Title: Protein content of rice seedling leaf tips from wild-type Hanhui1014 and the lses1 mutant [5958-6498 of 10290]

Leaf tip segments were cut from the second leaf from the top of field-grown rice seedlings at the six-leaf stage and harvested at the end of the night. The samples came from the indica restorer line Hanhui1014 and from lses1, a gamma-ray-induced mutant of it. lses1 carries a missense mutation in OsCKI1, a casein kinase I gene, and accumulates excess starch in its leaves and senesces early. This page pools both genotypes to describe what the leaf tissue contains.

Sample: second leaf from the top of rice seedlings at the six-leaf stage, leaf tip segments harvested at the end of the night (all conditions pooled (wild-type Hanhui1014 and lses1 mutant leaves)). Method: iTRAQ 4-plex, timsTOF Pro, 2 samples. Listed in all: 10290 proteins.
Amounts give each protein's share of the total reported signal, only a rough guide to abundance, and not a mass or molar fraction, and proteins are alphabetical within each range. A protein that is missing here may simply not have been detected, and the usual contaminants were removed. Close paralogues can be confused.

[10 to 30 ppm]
Id,Protein
4CL3,4-coumarate--CoA ligase 3
A0A0E0FFM5,Uncharacterized protein
A0A0E0FGK8,pyruvate decarboxylase
A0A0E0FKM9,Carbohydrate-binding-like fold
A0A0E0FKY1,PUA domain-containing protein
A0A0E0FLA9,Uncharacterized protein
A0A0E0FLW6,RRM domain-containing protein
A0A0E0FM44,Uncharacterized protein
A0A0E0FM66,J domain-containing protein
A0A0E0FPM6,AAA+ ATPase domain-containing protein
A0A0E0FPV0,50S ribosomal protein L31
A0A0E0FR48,Coatomer subunit gamma
A0A0E0FS39,Glucose-6-phosphate 1-dehydrogenase
A0A0E0FS40,Glucose-6-phosphate 1-dehydrogenase
A0A0E0FSA4,Alliinase C-terminal domain-containing protein
A0A0E0FSD9,NADH:ubiquinone oxidoreductase-like 20kDa subunit domain-containing protein
A0A0E0FST5,Reticulon-like protein
A0A0E0FTJ8,Chorismate mutase
A0A0E0FU51,Peptidase M48 domain-containing protein
A0A0E0FW09,AB hydrolase-1 domain-containing protein
A0A0E0FY64,GYF domain-containing protein
A0A0E0FY68,DEK-C domain-containing protein
A0A0E0FZG3,NAD-dependent epimerase/dehydratase domain-containing protein
A0A0E0FZI3,Coenzyme Q-binding protein COQ10 START domain-containing protein
A0A0E0G1W2,4-hydroxyphenylpyruvate dioxygenase
A0A0E0G2B0,Uncharacterized protein
A0A0E0G2B1,Uncharacterized protein
A0A0E0G3G4,Glycosyltransferase
A0A0E0G3Q1,Uncharacterized protein
A0A0E0G8X0,DUF7894 domain-containing protein
A0A0E0GA58,CN hydrolase domain-containing protein
A0A0E0GAC4,MSP domain-containing protein
A0A0E0GAW2,Aquaporin
A0A0E0GDL7,Subtilisin-like protease
A0A0E0GE82,AAA+ ATPase domain-containing protein
A0A0E0GFB3,oligopeptidase A
A0A0E0GFB4,oligopeptidase A
A0A0E0GFF6,Uncharacterized protein
A0A0E0GFL2,Major facilitator superfamily (MFS) profile domain-containing protein
A0A0E0GHW6,NADH dehydrogenase [ubiquinone] 1 alpha subcomplex subunit 13
A0A0E0GI13,Major facilitator superfamily (MFS) profile domain-containing protein
A0A0E0GI15,COP9 signalosome complex subunit 4
A0A0E0GKC6,Ubiquitin thioesterase OTU
A0A0E0GLS5,Uncharacterized protein
A0A0E0GM46,fumarate hydratase
A0A0E0GN46,Alpha/beta hydrolase fold-3 domain-containing protein
A0A0E0GNS8,"Protein TIC 22, chloroplastic"
A0A0E0GNW5,Sucrose synthase
A0A0E0GP10,Large ribosomal subunit protein uL15/eL18 domain-containing protein
A0A0E0GR06,Serine/threonine-protein phosphatase
A0A0E0GRE2,Thaumatin-like protein
A0A0E0GSD4,Lipoxygenase
A0A0E0GSN5,Uncharacterized protein
A0A0E0GSY7,Peptide transporter
A0A0E0GTD5,non-specific serine/threonine protein kinase
A0A0E0GTD6,non-specific serine/threonine protein kinase
A0A0E0GTI6,sulfate adenylyltransferase
A0A0E0GTN6,Ketoreductase domain-containing protein
A0A0E0GU23,Translation initiation factor 5A C-terminal domain-containing protein
A0A0E0GU24,Eukaryotic translation initiation factor 5A
A0A0E0GUK2,Glycolipid transfer protein domain-containing protein
A0A0E0GV66,Cupin type-1 domain-containing protein
A0A0E0GW31,ACB domain-containing protein
A0A0E0GXG5,CYTH domain-containing protein
A0A0E0GXZ0,O-methyltransferase domain-containing protein
A0A0E0GZS6,AB hydrolase-1 domain-containing protein
A0A0E0H0Y7,Phosphatidylinositol-specific phospholipase C X domain-containing protein
A0A0E0H1B3,GST N-terminal domain-containing protein
A0A0E0H1B4,GST N-terminal domain-containing protein
A0A0E0H2V6,adenine phosphoribosyltransferase
A0A0E0H2V7,adenine phosphoribosyltransferase
A0A0E0H2X9,"Protein LOW PSII ACCUMULATION 1, chloroplastic"
A0A0E0H4J4,SIS domain-containing protein
A0A0E0H4U5,MSP domain-containing protein
A0A0E0H5N0,Ribosomal protein L30 ferredoxin-like fold domain-containing protein
A0A0E0H5N2,Uncharacterized protein
A0A0E0H6H2,Clu domain-containing protein
A0A0E0H7N2,Nitroreductase domain-containing protein
A0A0E0H7X8,non-specific serine/threonine protein kinase
A0A0E0H918,Peroxidase
A0A0E0H9F3,Fe2OG dioxygenase domain-containing protein
A0A0E0H9Z8,GTP diphosphokinase
A0A0E0HCG9,Pyridoxamine kinase/Phosphomethylpyrimidine kinase domain-containing protein
A0A0E0HCH0,Uncharacterized protein
A0A0E0HFG5,uracil phosphoribosyltransferase
A0A0E0HGD7,ETFB lysine methyltransferase
A0A0E0HGG5,DUF1995 domain-containing protein
A0A0E0HGW0,Proline iminopeptidase
A0A0E0HI55,Uncharacterized protein
A0A0E0HJI6,Cytochrome P450
A0A0E0HJK0,Acetyltransferase
A0A0E0HLB4,Methyltransferase type 11 domain-containing protein
A0A0E0HN88,Peroxidase
A0A0E0HNF0,B12D protein
A0A0E0HNF1,B12D protein
A0A0E0HPT3,Rho GDP-dissociation inhibitor 1
A0A0E0HQG6,U2A'/phosphoprotein 32 family A C-terminal domain-containing protein
A0A0E0HQH0,U2A'/phosphoprotein 32 family A C-terminal domain-containing protein
A0A0E0HT23,Uncharacterized protein
A0A0E0HV74,Peptidyl-prolyl cis-trans isomerase
A0A0E0HV80,Prephenate/arogenate dehydrogenase domain-containing protein
A0A0E0HWY4,Alpha/beta hydrolase fold-3 domain-containing protein
A0A0E0HX06,FAD-binding PCMH-type domain-containing protein
A0A0E0HYC9,40S ribosomal protein S12
A0A0E0HYZ7,N-acetyltransferase domain-containing protein
A0A0E0I055,Uncharacterized protein
A0A0E0I091,RING-type E3 ubiquitin transferase
A0A0E0I0T8,C2 domain-containing protein
A0A0E0I0V4,Thaumatin-like protein
A0A0E0I0W3,asparagine--tRNA ligase
A0A0E0I2Y4,"NADH dehydrogenase [ubiquinone] iron-sulfur protein 4, mitochondrial"
A0A0E0I3F8,Mitochondrial import inner membrane translocase subunit TIM17
A0A0E0I468,Phospho-2-dehydro-3-deoxyheptonate aldolase
A0A0E0I4I9,GOLD domain-containing protein
A0A0E0I4V2,DUF6598 domain-containing protein
A0A0E0I4V3,DUF6598 domain-containing protein
A0A0E0I4X4,DUF6598 domain-containing protein
A0A0E0I5Q3,Alpha-galactosidase
A0A0E0I6G6,AB hydrolase-1 domain-containing protein
A0A0E0I6I8,Uncharacterized protein
A0A0E0I6P7,COP9 signalosome complex subunit 3
A0A0E0I6R0,Fructose-bisphosphate aldolase
A0A0E0I700,26S proteasome non-ATPase regulatory subunit 1 homolog
A0A0E0I929,glycerol-1-phosphatase
A0A0E0I9V9,Uncharacterized protein
A0A0E0I9W1,Uncharacterized protein
A0A0E0I9W2,Uncharacterized protein
A0A0E0IB40,non-specific serine/threonine protein kinase
A0A0E0ICX4,DUF985 domain-containing protein
A0A0E0IDE1,Impact N-terminal domain-containing protein
A0A0E0IEN0,Uncharacterized protein
A0A0E0IEN1,Uncharacterized protein
A0A0E0IFI4,PCI domain-containing protein
A0A0E0IFM7,Transmembrane 9 superfamily member
A0A0E0IFM8,Transmembrane 9 superfamily member
A0A0E0IFM9,Transmembrane 9 superfamily member
A0A0E0IFN0,Transmembrane 9 superfamily member
A0A0E0IFN1,Transmembrane 9 superfamily member
A0A0E0IGR1,FAS1 domain-containing protein
A0A0E0IJ60,NTF2 domain-containing protein
A0A0E0IJ61,NTF2 domain-containing protein
A0A0E0IL21,Phytocyanin domain-containing protein
A0A0E0IM63,Uncharacterized protein
A0A0E0IM64,Uncharacterized protein
A0A0E0IM65,Peroxisomal nicotinamide adenine dinucleotide carrier-like
A0A0E0IMK7,UBX domain-containing protein
A0A0E0IMK8,UBX domain-containing protein
A0A0E0IPP8,Uncharacterized protein
A0A0E0ITC1,Actin-related protein 7
A0A0E0ITF2,RRM domain-containing protein
A0A0E0ITF3,RRM domain-containing protein
A0A0E0ITR6,Eukaryotic translation initiation factor 5A
A0A0E0ITU9,Uncharacterized protein
A0A0E0IVK5,Uncharacterized protein
A0A0E0IW51,Phosphatidylinositol-specific phospholipase C X domain-containing protein
A0A0E0IW52,Phosphatidylinositol-specific phospholipase C X domain-containing protein
A0A0E0IW54,Phosphatidylinositol-specific phospholipase C X domain-containing protein
A0A0E0IW55,Phosphatidylinositol-specific phospholipase C X domain-containing protein
A0A0E0IW56,Phosphatidylinositol-specific phospholipase C X domain-containing protein
A0A0E0IW57,Phosphatidylinositol-specific phospholipase C X domain-containing protein
A0A0E0IWA7,Flavin-containing monooxygenase
A0A0E0IWJ7,Palmitoyl-protein thioesterase 1
A0A0E0IXH5,Bis(5'-adenosyl)-triphosphatase
A0A0E0IXP2,Protein DETOXIFICATION
A0A0E0IZ19,Transmembrane 9 superfamily member
A0A0E0J062,Glycine-rich protein
A0A0E0J1F1,Pentacotripeptide-repeat region of PRORP domain-containing protein
A0A0E0J1N6,Glycosyltransferase
A0A0E0J3X5,RNA helicase
A0A0E0J8M2,Cytochrome c oxidase subunit 3
A0A0E0J9G6,NnrU domain-containing protein
A0A0E0J9X3,Probable cytosolic iron-sulfur protein assembly protein CIAO1 homolog
A0A1L2JKI3,Aquaporin
A0A2Z4GT93,Fertility-related ORF3 protein
A0A2Z4GT97,Fertility-related ORF1 protein
ACBP6,Acyl-CoA-binding domain-containing protein 6
ARP7,Actin-related protein 7
ArsM3,As(III) methyltransferase
B0222C05.4,B0222C05.4 protein
B7E640,cDNA clone:006-212-H08 full insert sequence
B7SDI4,Aquaporin
BSK3,Probable serine/threonine-protein kinase BSK3
COQ3,Ubiquinone biosynthesis O-methyltransferase mitochondrial
CPK15,Calcium-dependent protein kinase 15
CYP93G2,Cytochrome P450 93G2
DAHPS2,"Phospho-2-dehydro-3-deoxyheptonate aldolase 2, chloroplastic"
eIF-5A,Eukaryotic translation initiation factor 5A
FTSH9,"ATP-dependent zinc metalloprotease FTSH 9, chloroplastic/mitochondrial"
GER7,Germin-like protein 3-7
H0306F03.5,H0306F03.5 protein
H0701F11.10,Peroxidase
H0716A07.6,H0716A07.6 protein
H0913C04.1,H0913C04.1 protein
HSP81-2,Heat shock protein 81-2
ITPK6,Inositol-tetrakisphosphate 1-kinase 6
K0048F05.21,Uncharacterized protein K0048F05.21
LOC_Os01g73790.1,NAD-dependent epimerase/dehydratase family protein
LOC_Os03g01730,Expressed protein
LOC_Os03g08810,Expressed protein
LOC_Os03g10100,Sugar transporter family protein expressed
LOC_Os03g15930,OTU-like cysteine protease family protein expressed
LOC_Os03g16980.1,NAD-dependent epimerase/dehydratase family domain containing protein
LOC_Os03g29950,Glucose-6-phosphate 1-dehydrogenase
LOC_Os03g31490,Expressed protein
LOC_Os03g44500,Serine/threonine-protein phosphatase
LOC_Os03g46070,Putative antifungal zeamatin-like protein
LOC_Os03g53690,NAD dependent epimerase/dehydratase family protein expressed
LOC_Os03g55150,Eukaryotic translation initiation factor 5A
LOC_Os10g11340,Nitroreductase family protein putative
LOC_Os10g36350,MSP domain containing protein expressed
LOC_Os11g07910,Transmembrane 9 superfamily member
LOC_Os11g07920,Similar to seven transmembrane protein Mlo4
LOC_Os11g13880,Expressed protein
LOC_Os11g24570,Expressed protein
LOC_Os11g34350,ATP-binding cassette sub-family E member 1 putative expressed
LOC_Os12g42870,Dihydrofolate synthetase/folylpolyglutamate synthetase putative expressed
O04363,Pathogenesis-related thaumatin-like protein
O22414,HvB12D homolog
OAJNBa0031O09.12,Putative peptide transporter protein
OJ1012B02.19,Ubiquitin thioesterase OTU
OJ1060_D03.128,NADH-ubiquinone oxidoreductase-related-like protein
OJ1135_F06.22,Glycosyltransferase
OJ1136_F08.109,Os07g0483500 protein
OJ1316_A04.102-1,Os07g0646600 protein
OJ1384D03.4,DUF1990 domain-containing protein
OJ1439_F07.4-1,Uncharacterized protein
OJ1513_F02.108,Eukaryotic translation initiation factor 5A
OJ1634_H04.119,Os07g0463400 protein
OJ1754_E06.16,Ethylene-responsive small GTP-binding protein
Os01g0314300,MCT-1 protein-like
Os01g0510600,Os01g0510600 protein
Os01g0512100,Os01g0512100 protein
Os01g0613300,Os01g0613300 protein
Os01g0633000,50S ribosomal protein L31
Os01g0695300,Os01g0695300 protein
Os01g0717700,Alliin lyase-like
Os01g0720300,Os01g0720300 protein
Os01g0731000,Os01g0731000 protein
Os01g0764400,Chorismate mutase
Os01g0924900,Os01g0924900 protein
Os01g0962700,Peroxidase
Os01g0969100,UDP-D-apiose/UDP-D-xylose synthase
Os01g0971700,Os01g0971700 protein
Os02g0167700,Os02g0167700 protein
Os02g0177600,Os02g0177600 protein
Os02g0203300,Glycosyltransferase
Os02g0490500,Glycosyltransferase
Os02g0635000,Os02g0635000 protein
Os02g0643000,Os02g0643000 protein
Os02g0735100,Os02g0735100 protein
Os02g0833400,Os02g0833400 protein
Os03g0107600,Expressed protein
Os03g0192400,GRIM-19 protein expressed
Os03g0197400,COP9 signalosome complex subunit 4 putative expressed
Os03g0266000,OTU-like cysteine protease family protein expressed
Os03g0278300,Os03g0278300 protein
Os03g0305600,Mitochondrial import inner membrane translocase subunit Tim17/Tim22/Tim23 family protein putative expressed
Os03g0324800,Expressed protein
Os03g0337900,Fumarate hydratase 1 mitochondrial putative expressed
Os03g0595300,Expressed protein
Os03g0663500,Os03g0663500 protein
Os03g0700700,Lipoxygenase
Os03g0719900,Os03g0719900 protein
Os03g0748000,Os03g0748000 protein
Os03g0758800,Eukaryotic translation initiation factor 5A
Os03g0784900,Expressed protein
Os04g0119300,Expressed protein
Os04g0266900,OSJNBa0072D08.7 protein
Os04g0364800,Putative ripening-related protein 1
Os04g0372800,OSJNBa0069D17.2 protein
Os04g0381400,OSJNBa0072D21.5 protein
Os04g0430200,Os04g0430200 protein
Os04g0504000,Os04g0504000 protein
Os04g0507100,OSJNBa0043L24.5 protein
Os04g0605900,Os04g0605900 protein
Os04g0606000,OSJNBa0035M09.5 protein
Os04g0611200,OSJNBa0085I10.16 protein
Os04g0643100,OSJNBa0033G05.3 protein
Os04g0688100,Peroxidase
Os05g0149400,Os05g0149400 protein
Os05g0386900,Os05g0386900 protein
Os05g0497675,Os05g0497675 protein
Os06g0103200,Os06g0103200 protein
Os06g0150600,Os06g0150550 protein
Os06g0152300,Ubiquinone biosynthesis O-methyltransferase mitochondrial
Os06g0237502,Os06g0237502 protein
Os06g0246000,G-box binding protein
Os06g0247800,Os06g0247800 protein
Os06g0498400,Os06g0498400 protein
Os06g0591600,Os06g0591600 protein
Os06g0598500,Os06g0598500 protein
Os06g0709000,Os06g0709000 protein
Os07g0201100,Coatomer subunit gamma-2
Os07g0252000,Probable cytosolic iron-sulfur protein assembly protein CIAO1 homolog
Os07g0417600,Os07g0417600 protein
Os07g0604500,Os07g0604500 protein
Os07g0607800,Acidic leucine-rich nuclear phosphoprotein 32-related protein 1
Os07g0622200,Phospho-2-dehydro-3-deoxyheptonate aldolase
Os08g0110000,Os08g0110000 protein
Os08g0112600,Os08g0112600 protein
Os08g0119000,Os08g0119000 protein
Os08g0120600,Fructose-bisphosphate aldolase
Os08g0175200,Os08g0175200 protein
Os08g0224700,26S proteasome non-ATPase regulatory subunit 1 homolog
Os08g0243600,Os08g0243600 protein
Os08g0299200,Os08g0299200 protein
Os08g0455800,Os08g0455800 protein
Os08g0478100,Os08g0478100 protein
Os08g0519400,Os08g0519400 protein
Os08g0550100,Os08g0550100 protein
Os09g0248100,Os09g0248100 protein
Os09g0461700,Os09g0461700 protein
Os09g0469300,Os09g0469300 protein
Os09g0508900,Os09g0508900 protein
Os09g0518700,Os09g0518700 protein
Os10g0190800,Os10g0190800 protein
Os10g0470900,Os10g0470900 protein
Os10g0553800,Flavin-containing monooxygenase
Os10g0563000,Os10g0563000 protein
Os10g0573700,Mitochondrial carnitine/acylcarnitine carrier putative expressed
Os11g0546000,Os11g0546000 protein
Os11g0599500,DEAD-box ATP-dependent RNA helicase 52C
Os12g0120200,Os12g0120200 protein
Os12g0192500,"Probable thiamine biosynthetic bifunctional enzyme, chloroplastic"
Os12g0405200,Expressed protein
OSIGBa0092E09.2,OSIGBa0092E09.2 protein
OSIGBa0132I10.2,OSIGBa0132I10.2 protein
OSIGBa0135K14.7,OSIGBa0135K14.7 protein
OSIGBa0139I12.3,OSIGBa0139I12.3 protein
OSIGBa0139P06.2,OSIGBa0103M18.6 protein
OSIGBa0140A01.7,OSIGBa0140A01.7 protein
OSIGBa0152L12.11,OSIGBa0152L12.11 protein
OSIGBa0157A06.4,OSIGBa0157A06.4 protein
OsI_00212,Uncharacterized protein
OsI_00500,pyruvate decarboxylase
OsI_01543,Carbohydrate-binding-like fold
OsI_01604,PUA domain-containing protein
OsI_02148,Uncharacterized protein
OsI_02460,Uncharacterized protein
OsI_02887,RRM domain-containing protein
OsI_02967,50S ribosomal protein L31
OsI_03373,Farnesyl pyrophosphate synthase
OsI_03523,Uncharacterized protein
OsI_03544,NADH:ubiquinone oxidoreductase-like 20kDa subunit domain-containing protein
OsI_03626,DC-UbP/UBTD2 N-terminal domain-containing protein
OsI_03655,Reticulon-like protein
OsI_03851,Chorismate mutase
OsI_03962,Uncharacterized protein
OsI_04992,GYF domain-containing protein
OsI_04995,DEK-C domain-containing protein
OsI_05314,Peroxidase
OsI_05369,NAD-dependent epimerase/dehydratase domain-containing protein
OsI_05388,Coenzyme Q-binding protein COQ10 START domain-containing protein
OsI_06001,Cullin-associated NEDD8-dissociated protein 1
OsI_06294,Glycosyltransferase
OsI_06425,Uncharacterized protein
OsI_07268,Glycosyltransferase
OsI_07825,DUF7894 domain-containing protein
OsI_08388,Uncharacterized protein
OsI_08841,Peptidase M48 domain-containing protein
OsI_08913,Methyltransferase type 11 domain-containing protein
OsI_09330,AAA+ ATPase domain-containing protein
OsI_09583,Uncharacterized protein
OsI_10304,Uncharacterized protein
OsI_10347,NADH dehydrogenase [ubiquinone] 1 alpha subcomplex subunit 13
OsI_10385,Major facilitator superfamily (MFS) profile domain-containing protein
OsI_10387,COP9 signalosome complex subunit 4
OsI_10875,Ubiquitin thioesterase OTU
OsI_10996,UDP-glucuronate decarboxylase
OsI_10999,RRM domain-containing protein
OsI_11375,Uncharacterized protein
OsI_11478,fumarate hydratase
OsI_11950,Sucrose synthase
OsI_11989,Large ribosomal subunit protein uL15/eL18 domain-containing protein
OsI_12025,Glucose-6-phosphate 1-dehydrogenase
OsI_12144,Uncharacterized protein
OsI_12483,Uncharacterized protein
OsI_12812,Serine/threonine-protein phosphatase
OsI_12894,Uncharacterized protein
OsI_13165,Lipoxygenase
OsI_13317,Uncharacterized protein
OsI_13470,sulfate adenylyltransferase
OsI_13502,YTH domain-containing family protein
OsI_13504,Ketoreductase domain-containing protein
OsI_13610,Translation initiation factor 5A C-terminal domain-containing protein
OsI_13790,Glycolipid transfer protein domain-containing protein
OsI_13961,Germin-like protein
OsI_14091,Uncharacterized protein
OsI_15509,Uncharacterized protein
OsI_15621,AB hydrolase-1 domain-containing protein
OsI_15931,Uncharacterized protein
OsI_16544,adenine phosphoribosyltransferase
OsI_17022,SIS domain-containing protein
OsI_17293,Uncharacterized protein
OsI_17350,Uncharacterized protein
OsI_17640,Uncharacterized protein
OsI_17662,Clu domain-containing protein
OsI_18017,Peroxidase
OsI_18348,Peroxidase
OsI_18467,1-aminocyclopropane-1-carboxylate oxidase
OsI_19801,Uncharacterized protein
OsI_20472,ETFB lysine methyltransferase
OsI_21023,Major facilitator superfamily (MFS) profile domain-containing protein
OsI_21274,Uncharacterized protein
OsI_21696,Uncharacterized protein
OsI_22139,"Protein TIC 22, chloroplastic"
OsI_22358,Senescence associated protein
OsI_22369,dynamin GTPase
OsI_22738,Rho GDP-dissociation inhibitor 1
OsI_22833,Amine oxidase
OsI_23558,Uncharacterized protein
OsI_24321,Uncharacterized protein
OsI_24414,Peptidyl-prolyl cis-trans isomerase
OsI_24419,Prephenate/arogenate dehydrogenase domain-containing protein
OsI_24652,Eukaryotic translation initiation factor 5A
OsI_25015,Uncharacterized protein
OsI_25286,Coatomer subunit gamma
OsI_25429,40S ribosomal protein S12
OsI_25540,Probable cytosolic iron-sulfur protein assembly protein CIAO1 homolog
OsI_25582,N-acetyltransferase domain-containing protein
OsI_25757,Uncharacterized protein
OsI_25906,RING-type E3 ubiquitin transferase
OsI_26008,C2 domain-containing protein
OsI_26657,"NADH dehydrogenase [ubiquinone] iron-sulfur protein 4, mitochondrial"
OsI_26789,Mitochondrial import inner membrane translocase subunit TIM17-2-like
OsI_26814,Acidic leucine-rich nuclear phosphoprotein 32-related protein
OsI_26899,MHD domain-containing protein
OsI_26984,GOLD domain-containing protein
OsI_27061,DUF6598 domain-containing protein
OsI_27097,DUF6598 domain-containing protein
OsI_27553,AB hydrolase-1 domain-containing protein
OsI_27573,Uncharacterized protein
OsI_27624,COP9 signalosome complex subunit 3
OsI_27635,Fructose-bisphosphate aldolase
OsI_28007,Uncharacterized protein
OsI_28284,26S proteasome non-ATPase regulatory subunit 1 homolog
OsI_28627,adenylate kinase
OsI_29049,non-specific serine/threonine protein kinase
OsI_29463,DUF985 domain-containing protein
OsI_29609,Impact N-terminal domain-containing protein
OsI_29906,Uncharacterized protein
OsI_30213,Transmembrane 9 superfamily member
OsI_30473,Uncharacterized protein
OsI_30524,FAS1 domain-containing protein
OsI_31712,Phytocyanin domain-containing protein
OsI_31982,Uncharacterized protein
OsI_32101,UBX domain-containing protein
OsI_32467,Major facilitator superfamily (MFS) profile domain-containing protein
OsI_32957,Nitroreductase domain-containing protein
OsI_33746,Starch synthase chloroplastic/amyloplastic
OsI_34258,MSP domain-containing protein
OsI_34663,Uncharacterized protein
OsI_34902,Bis(5'-adenosyl)-triphosphatase
OsI_35351,Transmembrane 9 superfamily member
OsI_35662,Uncharacterized protein
OsI_35881,Uncharacterized protein
OsI_37269,Bis(5'-adenosyl)-triphosphatase
OsI_37743,Uncharacterized protein
OsI_38064,NnrU domain-containing protein
OsI_38079,Uncharacterized protein
OsI_39178,Uncharacterized protein
OSJNBa0014K14.11,OSJNBa0014K14.11 protein
OSJNBa0030J19.9,60S ribosomal protein L27a-3 putative expressed
OSJNBa0042L16.20,OSJNBa0042L16.20 protein
OSJNBa0069E14.13,Putative dehydrogenase
OSJNBa0069E14.2,Putative RNA-binding protein
OSJNBa0083F15.6,Uncharacterized protein
OSJNBa0085K21.52,4-hydroxyphenylpyruvate dioxygenase
OSJNBb0014I11.12,Flavin-containing monooxygenase
OSJNBb0015K05.13,MSP domain containing protein expressed
OSJNBb0036F07.7,Bifunctional 3'-phosphoadenosine 5'-phosphosulfate synthethase putative expressed
OsJ_00049,Uncharacterized protein
OsJ_01438,Carbohydrate-binding-like fold
OsJ_02631,AAA+ ATPase domain-containing protein
OsJ_03111,Farnesyl pyrophosphate synthase
OsJ_04926,Coenzyme Q-binding protein COQ10 START domain-containing protein
OsJ_06661,Uncharacterized protein
OsJ_08763,AAA+ ATPase domain-containing protein
OsJ_08972,DUF6817 domain-containing protein
OsJ_09775,Major facilitator superfamily (MFS) profile domain-containing protein
OsJ_11357,Uncharacterized protein
OsJ_12376,Uncharacterized protein
OsJ_12530,sulfate adenylyltransferase
OsJ_12660,Translation initiation factor 5A C-terminal domain-containing protein
OsJ_13266,ACB domain-containing protein
OsJ_14529,AB hydrolase-1 domain-containing protein
OsJ_14843,Uncharacterized protein
OsJ_16379,Uncharacterized protein
OsJ_17130,Fe2OG dioxygenase domain-containing protein
OsJ_19709,non-specific serine/threonine protein kinase
OsJ_22498,Uncharacterized protein
OsJ_22614,Peptidyl-prolyl cis-trans isomerase
OsJ_22844,Flavin-containing monooxygenase
OsJ_24033,Putative Photosystem I reaction center subunit IV
OsJ_24676,UspA domain-containing protein
OsJ_25041,Uncharacterized protein
OsJ_25250,GOLD domain-containing protein
OsJ_25355,DUF6598 domain-containing protein
OsJ_25358,DUF6598 domain-containing protein
OsJ_26464,26S proteasome non-ATPase regulatory subunit 1 homolog
OsJ_26564,glycerol-1-phosphatase
OsJ_27954,Uncharacterized protein
OsJ_28197,PCI domain-containing protein
OsJ_28236,Transmembrane 9 superfamily member
OsJ_29959,Uncharacterized protein
OsJ_30034,Inositol-tetrakisphosphate 1-kinase 6
OsJ_31644,Starch synthase chloroplastic/amyloplastic
OsJ_32103,MSP domain-containing protein
OsJ_32408,Flavin-containing monooxygenase
OsJ_33500,Uncharacterized protein
OsJ_35033,HIT domain-containing protein
OsPTR1,Os03g0719900 protein
OsRPN3,26S proteasome regulatory particle non-ATPase subunit3
P0028E05.28-1,Putative RNA polymerase I II and III 16.5 kDa subunit
P0039H02.110,Putative aldehyde oxidase
P0044F08.16,Os01g0125800 protein
P0410E01.26,Uncharacterized protein
P0503D09.116-1,Os07g0646300 protein
P0519E12.121,Os07g0632700 protein
P0529C07.34,Putative dihydroxypolyprenylbenzoate methyltransferase
P0594D10.112,Os07g0620300 protein
P0655A07.5-1,Peptidyl-prolyl cis-trans isomerase
P0655A07.5-2,Peptidyl-prolyl cis-trans isomerase
P0701E03.34,Putative Tic22
PHT4;4,"Probable anion transporter 4, chloroplastic"
PIP1-1,Aquaporin PIP1-1
PIP1.1,Aquaporin
prx20,Peroxidase
prx59,Peroxidase
Q27PX2,Lipoxygenase
q3037.17,Peroxidase
Q84P57,Adenine phosphoribosyltransferase form 2
Q8L8I4,RNase L inhibitor-like protein
Q9ZWM0,Plastidic ATP sulfurylase
SC34,Large ribosomal subunit protein uL16z
SSII-1,Starch synthase chloroplastic/amyloplastic
SSII-1_3,Starch synthase chloroplastic/amyloplastic
SUS1,Sucrose synthase 1
TBP1,26S proteasome regulatory subunit 6A homolog
UXS-3,Os03g0278000 protein
VLN4,Villin-4